Lmbr1, Limb region 1 protein in Mus musculus

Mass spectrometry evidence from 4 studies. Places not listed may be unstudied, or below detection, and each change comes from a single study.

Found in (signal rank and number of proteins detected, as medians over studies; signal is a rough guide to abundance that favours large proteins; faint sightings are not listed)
- IMG microglial cells	#3500 of 7300 (1 study)
- cortex	#4300 of 6700 (1 study)
- primary neurons	#5400 of 9200 (1 study)

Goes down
- Myc knockout vs control, in splenic follicular B cells from mice, sorted and activated in culture with anti-IgM and IL-4 for 24 h: quantified only in Control (n=3)